# cse1l – Exportin-2, Danio rerio

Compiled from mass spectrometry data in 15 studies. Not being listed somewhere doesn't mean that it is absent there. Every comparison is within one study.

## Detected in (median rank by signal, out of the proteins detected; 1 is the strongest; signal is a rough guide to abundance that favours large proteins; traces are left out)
retina; #110 of 1300 (1 study)
sperm; #240 of 4700 (1 study)
gastrointestinal tract; #180 of 1700 (1 study)
PAC2 cells; #610 of 6400 (1 study)
testis; #260 of 1100 (1 study)
larva; #870 of 6000 (1 study)
embryo; #940 of 5700 (2 studies, 380 to 1500)
larval trunk; #950 of 5700 (1 study)
eye; #990 of 2700 (1 study)
endothelial cells; #840 of 2000 (1 study)
atrium; #1500 of 5300 (1 study)
ventricle; #1600 of 5000 (1 study)
liver; #1700 of 5200 (1 study)
heart; #810 of 1200 (1 study)

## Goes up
deyolked whole zebrafish larvae | eif2b3 knockout vs wild type | 1.6× (n=3)

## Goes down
zebrafish PAC2 embryonic cell line cultured cells | day 28 (late stationary phase) vs day 4 (early exponential phase) | 2× (n=3)
zebrafish PAC2 embryonic cell line cultured cells | day 18 (early stationary phase) vs day 7 (mid-exponential phase) | 1.7× (n=3)